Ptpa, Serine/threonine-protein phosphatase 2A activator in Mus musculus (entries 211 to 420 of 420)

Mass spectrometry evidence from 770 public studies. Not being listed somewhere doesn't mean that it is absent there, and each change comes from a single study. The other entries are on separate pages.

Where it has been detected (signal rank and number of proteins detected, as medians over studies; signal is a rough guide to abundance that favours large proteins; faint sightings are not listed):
embryonic fibroblasts; rank 1500 of 5500 (23 studies, middle half 1100 to 1700)
saliva; rank 1100 of 2700 (1 study)
oocytes; rank 1300 of 3700 (3 studies, 1100 to 1300)
cortical astrocytes; rank 1700 of 6500 (1 study)
embryo head; rank 1800 of 7400 (1 study)
BMA3.1A7 cells; rank 1600 of 5500 (1 study)
mesangial cells; rank 1200 of 3500 (1 study)
LLC cells; rank 1500 of 5500 (1 study)
4-cell embryo; rank 1300 of 3600 (2 studies, 1100 to 1500)
motor cortex; rank 950 of 2100 (1 study)
intestine; rank 1800 of 7600 (3 studies, 1200 to 2600)
cortico-hippocampal neurons; rank 1300 of 3800 (1 study)
distal colon; rank 1600 of 6000 (1 study)
blood plasma; rank 800 of 1400 (3 studies, 590 to 940)
J774A.1 cells; rank 1600 of 5900 (1 study)
right ventricle; rank 1500 of 4900 (3 studies, 1100 to 1600)
lung adenocarcinoma cells; rank 1600 of 5500 (1 study)
skin; rank 1100 of 2600 (4 studies, 680 to 1600)
left atrium; rank 1600 of 5300 (2 studies, 1400 to 1800)
gastric epithelial cells; rank 1400 of 4400 (1 study)
reprogrammed hepatocytes; rank 1400 of 3800 (1 study)
3T3-L1 adipocytes; rank 1200 of 3000 (1 study)
2-cell embryo; rank 1000 of 2200 (1 study)
heart infarct border zone; rank 1200 of 2900 (1 study)
lung fibroblasts; rank 1900 of 7100 (1 study)
cone photoreceptors; rank 750 of 1100 (1 study)
activated splenocytes; rank 1600 of 5000 (1 study)
alveolar macrophages; rank 1400 of 4000 (1 study)
prostate; rank 1200 of 3100 (2 studies, 1200 to 1300)
embryonic stem cells; rank 1600 of 5000 (24 studies, middle half 1200 to 1800)
proximal colon; rank 1800 of 5900 (1 study)
tenocytes; rank 1800 of 6200 (1 study)
granulosa cells; rank 1300 of 3200 (1 study)
morula; rank 1500 of 4300 (2 studies, 1200 to 1800)
Pfa1 cells; rank 1500 of 4100 (1 study)
kidney abscess (Mus musculus with Staphylococcus aureus); rank 1100 of 2100 (1 study)
heart; rank 1400 of 3800 (30 studies, middle half 1100 to 1900)
cortical neurons (Mus musculus with West Nile virus); rank 1600 of 4800 (1 study)
suprachiasmatic nucleus; rank 920 of 1500 (1 study)
intestinal organoids; rank 1700 of 5300 (2 studies, 1400 to 2100)
superior mesenteric artery; rank 1200 of 2400 (1 study)
cardiomyocytes; rank 1500 of 3900 (2 studies, 1200 to 1800)
NCU10K cells; rank 1400 of 3600 (1 study)
glomerular endothelial cells; rank 1500 of 4000 (1 study)
kidney cortex; rank 1000 of 1700 (2 studies, 980 to 1000)
small intestine epithelium; rank 1600 of 4200 (2 studies, 1500 to 1700)
CGR8 cells; rank 1900 of 6000 (1 study)
cancer-associated fibroblasts; rank 1800 of 5500 (1 study)
MEF cells; rank 1800 of 5100 (1 study)
MIN6 cells; rank 1800 of 5600 (2 studies, 1500 to 2200)
bone marrow-derived macrophages (Mus musculus with Mycobacterium avium); rank 1100 of 2100 (1 study)
tibialis anterior muscle; rank 1100 of 2000 (3 studies, 880 to 1200)
intestinal epithelial cells; rank 2100 of 7300 (1 study)
muscle-tendon junction; rank 1500 of 3400 (1 study)
1-cell embryo; rank 1300 of 2500 (1 study)
submandibular gland; rank 1600 of 3900 (1 study)
liver; rank 1800 of 5200 (70 studies, middle half 1500 to 2100)
pluripotent stem cells; rank 2100 of 7000 (1 study)
colonic mucus; rank 1000 of 1500 (1 study)
E0771 cells; rank 2000 of 6000 (1 study)
dorsal root ganglion macrophages; rank 1100 of 1900 (1 study)
liver sinusoidal endothelial cells; rank 2100 of 6500 (1 study)
hepatoma cells; rank 2500 of 8600 (1 study)
diaphragm; rank 2100 of 6100 (1 study)
neural stem cells; rank 1600 of 3600 (4 studies, 610 to 1800)
lymph node fibroblastic reticular cells; rank 1400 of 2800 (1 study)
B16 cells; rank 2000 of 5600 (1 study)
Pfa1 embryonic fibroblasts; rank 1400 of 2800 (1 study)
colon epithelial cells; rank 2100 of 5800 (4 studies, 1100 to 2500)
tail tendon; rank 1300 of 2300 (1 study)
bone marrow-derived dendritic cells (Mus musculus with Murine coronavirus); rank 1400 of 2600 (1 study)
cerebrospinal fluid; rank 1200 of 1900 (3 studies, 1100 to 1300)
sublingual gland; rank 1700 of 3900 (1 study)
blastocyst; rank 1900 of 4400 (3 studies, 1100 to 1900)
activated CD4+ T cells; rank 1900 of 4600 (2 studies, 1700 to 2100)
kidney (Mus musculus with Mouse kidney parvovirus); rank 1300 of 2100 (1 study)
pancreatic cancer cells; rank 2400 of 7100 (1 study)
RAW264.7 cells (Mus musculus with Streptococcus suis); rank 1600 of 2800 (1 study)
primary hepatocytes; rank 2100 of 4900 (2 studies, 1700 to 2400)
kidney tubules; rank 2300 of 6100 (2 studies, 1800 to 2900)
Purkinje cells; rank 1600 of 2600 (1 study)
pericytes; rank 2100 of 5000 (1 study)
Hoxb8-FL cells; rank 1600 of 2600 (1 study)
triceps brachii muscle; rank 1400 of 2000 (1 study)
tendon; rank 1700 of 3000 (2 studies, 1600 to 1800)
muscle satellite cells; rank 1600 of 2700 (1 study)
bone marrow-derived dendritic cells; rank 1700 of 2900 (2 studies, 1500 to 1900)
MPC3 cells; rank 1600 of 2500 (1 study)
abscess interface (Mus musculus with Staphylococcus aureus); rank 1500 of 2200 (1 study)
alveolar type 2 cells; rank 1900 of 3700 (1 study)
primary myoblasts; rank 2300 of 5000 (2 studies, 1800 to 2800)
intestinal crypts; rank 2100 of 4100 (1 study)
hepatocytes; rank 2500 of 5400 (4 studies, 1100 to 3800)
lineage-negative bone marrow cells; rank 2300 of 4000 (1 study)
podocytes; rank 2700 of 5500 (2 studies, 1300 to 4000)
fetal liver HSPCs; rank 2200 of 3800 (1 study)
Th17 cells; rank 2500 of 4600 (2 studies, 960 to 4000)
osteoclasts; rank 2300 of 3400 (1 study)
mIMCD3 cells; rank 2900 of 5400 (1 study)
pancreatic cancer organoids; rank 3000 of 5100 (1 study)
liver-recruited macrophages; rank 3100 of 4600 (1 study)
mammary xenograft tumor (Homo sapiens with Mus musculus); rank 4500 of 8100 (1 study)
hippocampal graft (Homo sapiens with Mus musculus); rank 4500 of 7600 (1 study)

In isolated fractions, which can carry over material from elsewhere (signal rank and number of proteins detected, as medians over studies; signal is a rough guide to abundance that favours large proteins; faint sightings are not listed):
skeletal muscle, myofibrillar fraction; rank 83 of 1100 (1 study)
hippocampus, cytosol; rank 350 of 7800 (1 study)
gonadal white adipocytes, culture medium; rank 360 of 6900 (1 study)
bone marrow neutrophils, neutrophil extracellular traps; rank 310 of 4600 (1 study)
cerebral cortex, cytosol; rank 420 of 8200 (1 study)
bone marrow neutrophils, neutrophil extracellular traps (Mus musculus with SFTS virus); rank 370 of 4200 (1 study)
cortical neuron neurites, neurites; rank 460 of 4500 (1 study)
bone marrow, cytoplasm; rank 590 of 7300 (1 study)
cortical cultures, culture medium (Mus musculus with Human alphaherpesvirus 1); rank 360 of 2600 (1 study)
hippocampus, soluble fraction; rank 280 of 1500 (1 study)
cortical cultures, culture medium; rank 400 of 2500 (1 study)
MIN6 cells, culture medium; rank 260 of 1100 (1 study)
C2C12 cells, cytoplasm; rank 740 of 6900 (1 study)
striatum, synaptosomes; rank 880 of 7800 (1 study)
inferior colliculus, synaptosome-enriched P2 fraction; rank 740 of 4700 (1 study)
hippocampus, P2 membrane fraction; rank 610 of 2900 (1 study)
brain microvessels, microvascular fragments; rank 1100 of 9100 (1 study)
brain and spinal cord, myelin; rank 800 of 4400 (1 study)
embryonic fibroblasts, cytoplasm; rank 560 of 2000 (1 study)
cerebral cortex, synaptosomes; rank 1000 of 6400 (2 studies, 850 to 1200)
cortical neuron soma, soma; rank 1000 of 5800 (1 study)
9091 pancreatic cancer cells, culture medium; rank 690 of 2700 (1 study)
skeletal muscle, soluble fraction; rank 760 of 3100 (1 study)
hippocampus, synaptosomes; rank 980 of 4800 (5 studies, 540 to 1100)
astrocytes, culture medium; rank 880 of 3400 (1 study)
mesothelial cells, cytosol; rank 990 of 4200 (1 study)
gastrocnemius muscle, soluble fraction; rank 1000 of 4300 (1 study)
pancreatic cancer cells, culture medium; rank 830 of 2800 (1 study)
brain, synaptic vesicles; rank 890 of 3100 (1 study)
bone marrow, membranes; rank 1500 of 8900 (1 study)
MH-S cells, extracellular vesicles; rank 1100 of 4300 (1 study)
cancer-associated fibroblasts, culture medium; rank 980 of 3400 (1 study)
lung, nuclear extract; rank 1500 of 7400 (1 study)
small intestinal epithelial cells, cytosol; rank 1300 of 4900 (1 study)
liver, cytoplasm; rank 1600 of 6600 (1 study)
kidney, nuclear extract; rank 1800 of 7200 (1 study)
cerebral cortex, synaptoneurosomes; rank 2300 of 8600 (1 study)
embryonic stem cells, chromatin; rank 2300 of 7900 (1 study)

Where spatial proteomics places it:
cytosol; E14TG2a cells
actin-binding proteins; cortical neurons
cytoplasm; liver

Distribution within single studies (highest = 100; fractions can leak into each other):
right atrium 100, left atrium 69, right ventricle 48, left ventricle 27
brain 100, kidney 47, liver 42
spleen 100, thymus 87, lung 18, kidney 4
microglia 100, cultured microglia 78, BV-2 cells 41
brain 100, kidney 46, liver 38
bone marrow 100, brain 95, spleen 84, gonadal adipose tissue 80, down to small intestine 16
dorsal spinal cord 100, sciatic nerve 93, paw skin 58, dorsal root ganglion 32
fractions of neural stem cells: cytosol 100, whole 48, nucleus 6

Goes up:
Clpp knockout plus Lonp1 knockdown vs control, in immortalized mouse embryonic fibroblasts: 1.8-fold (n=3)
120 h vs 0 h, in mouse embryonic stem cell-derived gastruloids: 1.5-fold (n=3)
72 h vs 0 h, in mouse embryonic stem cell-derived gastruloids: 1.5-fold (n=3)
96 h vs 0 h, in mouse embryonic stem cell-derived gastruloids: 1.7-fold (n=3)
ethanol vs untreated, in Bbs4 knockout cells, in mouse kidney medullary (KM) cells: 2.1-fold (n=3)
SEKI melanoma xenograft cachexia vs tumour-free controls, females, in liver of BALB/c nude mice: 1.8-fold (n=2)
SEKI melanoma xenograft cachexia vs tumour-free controls, males, in liver of BALB/c nude mice: 1.9-fold (n=2)
R6/2 vs non-carrier, both with astrocyte-targeted ZFP, in striatum of mice: 1.5-fold (n=3)

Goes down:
high-fat diet vs regular chow diet, 6 months, in aorta of Ldlr-deficient mice: 1.9-fold (n=4)
LPS + IL-4 stimulation vs naive, in primary B cells from mouse lymph nodes, activated in culture: 2.6-fold (n=3)
LPS and IL-4 (24 h) vs naive, in CD19+ B cells sorted from lymph nodes of adult C57BL/6 mice: 1.8-fold (n=3)
anti-CD40 + IL-4 (40 h) vs naive, in B cells purified from lymph nodes of adult C57BL/6 mice: 2.6-fold (n=3)
anti-IgM (40 h) vs naive, in B cells purified from lymph nodes of adult C57BL/6 mice: 1.7-fold (n=3)
anti-IgM + anti-CD40 (40 h) vs naive, in B cells purified from lymph nodes of adult C57BL/6 mice: 2-fold (n=3)
anti-IgM + anti-CD40 + IL-4 (40 h) vs naive, in B cells purified from lymph nodes of adult C57BL/6 mice: 2.5-fold (n=3)
anti-IgM + IL-4 (40 h) vs naive, in B cells purified from lymph nodes of adult C57BL/6 mice: 2.7-fold (n=3)
CD3/CD28 activation for 24 h vs non-stimulated, empty vector, in primary CD4+ T cells from mice transduced with an empty vector: 1.7-fold (n=4)
CD3/CD28 activation for 48 h vs non-stimulated, empty vector, in primary CD4+ T cells from mice transduced with an empty vector: 1.9-fold (n=4)
CD3/CD28 stimulation for 48 h vs not stimulated, Foxk1 knockout, in CD8+ T cells from wild-type mice: 2.1-fold (n=4)
DSS colitis day 80 vs healthy, in decellularized extracellular matrix of colon from mice: 6.8-fold (n=5)
wild-type C. rodentium-attached cells (6 dpi) vs uninfected, in EpCAM+ colonic epithelial cells sorted from distal colon of C57BL/6 mice: 2.1-fold (n=3)
CRM12 C. rodentium-attached cells (6 dpi) vs uninfected, in EpCAM+ colonic epithelial cells sorted from distal colon of C57BL/6 mice: 1.8-fold (n=3)
CYLD-deficient vs wild-type, day 3 of reprogramming, in mouse embryonic fibroblasts and early iPSC colonies during reprogramming with Yamanaka factors: 2.9-fold (n=3)
CYLD-deficient vs wild-type, day 4 of reprogramming, in mouse embryonic fibroblasts and early iPSC colonies during reprogramming with Yamanaka factors: 3.3-fold (n=3)
4 weeks high-fat diet then 4 weeks chow vs 8 weeks regular chow, in epididymal visceral white adipose tissue of mice: 2.1-fold (n=5)
medium from Atg7 knockout adipocytes vs medium from wild type adipocytes, both on high-fat diet, in medium conditioned for 24 h by gonadal white adipose tissue adipocytes from high-fat-diet-fed mice: 1.5-fold (n=4)
wild-type Citrobacter rodentium infection vs uninfected, in intestinal epithelial cells isolated from the colon of mice: 1.6-fold (n=2)
osmotic stress (sucrose 450 mosm/L, 24 h) vs control medium, both mock transfected, in mouse embryonic fibroblast (MEF) cells: 1.8-fold (n=5)
osmotic stress (sucrose 450 mosm/L, 24 h) vs control medium, both Bpgm knockdown, in mouse embryonic fibroblast (MEF) cells: 1.6-fold (n=5)
human aromatase overexpression (AROM+) vs wild type, in testis of 11-month-old male mice: 1.6-fold (n=3)
NHWD870 (4 mg/kg, 3 weeks) vs untreated, in testis of six-week-old male C57 mice: 1.4-fold (n=3)

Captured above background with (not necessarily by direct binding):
10 µM sterculic acid vs vehicle, no LPS, in streptavidin pull-downs of biotin-tetrazine clicked proteins from mouse DC2.4 dendritic cells: 2.7-fold (n=3)
10 µM sterculic acid vs vehicle, both after 100 ng/mL LPS for 24 h, in streptavidin pull-downs of biotin-tetrazine clicked proteins from mouse DC2.4 dendritic cells: 3.5-fold (n=3)
LysoTag lysosome IP vs mock IP, VPS35 D620N, in anti-HA pull-downs from immortalized mouse embryonic fibroblasts: quantified only in D620N lysosome IP (n=6)
TMEM192-3xHA anti-HA LysoIP vs untagged background, cells expressing human APOE3, in anti-HA lysosome immunoprecipitates from mouse Neuro-2a neuroblastoma cells: 15-fold (n=3)

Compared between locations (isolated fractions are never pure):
MoVes vs large EVs, in extracellular vesicles from mouse 4T1 breast cancer cells: 2.1-fold lower (n=3)
brain capillary fraction vs whole brain lysate, in Mus musculus: 5.5-fold lower (n=4)
isolated brain endothelial cells vs full brain tissue, in Mus musculus: 2.3-fold lower (n=4)
distal vs proximal colon epithelium, in Mus musculus: 1.5-fold higher (n=4)
dorsal spinal cord vs dorsal root ganglia, in Mus musculus: 3.2-fold higher (n=6)
nuclear extract vs cytosolic fraction, in fractions of E14 mouse embryonic stem cells: 6-fold lower (n=2)
GFP-positive vs reporter-negative cells, in FACS-sorted cells from mouse embryonic stem cell-derived gastruloids: 1.5-fold higher (n=3)
kidney vs brain, in Mus musculus: 2.1-fold lower (n=2)
kidney vs brain, in Mus musculus: 2.2-fold lower (n=2)
kidney vs liver, ZT4, in Mus musculus nuclear extract: 2.5-fold higher (n=3)
kidney vs liver, ZT7, in Mus musculus nuclear extract: 2.9-fold higher (n=3)
kidney vs liver, ZT10, in Mus musculus nuclear extract: 1.5-fold higher (n=3)
left atrium vs left ventricle, in heart tissue of mice: 2.5-fold higher (n=3)
liver vs brain, in Mus musculus: 2.4-fold lower (n=2)
liver vs brain, in Mus musculus: 2.7-fold lower (n=2)
lung vs kidney, in Mus musculus: 3.6-fold higher (n=3)
lung vs liver, ZT7, in Mus musculus nuclear extract: 4.8-fold higher (n=3)
lung vs liver, ZT10, in Mus musculus nuclear extract: 1.9-fold higher (n=3)
nucleus vs whole cell input, in mouse neural stem cells: 7.7-fold lower (n=4)
nucleus vs cytosol, in mouse neural stem cells: 16-fold lower (n=4)
sorted mast cells vs total peritoneal exudate cells, in Mus musculus: 2-fold higher (n=6)
right atrium vs right ventricle, in heart tissue of mice: 1.8-fold higher (n=3)
epithelial cell-enriched fraction vs whole jejunum tissue, in Mus musculus: 1.6-fold lower (n=9)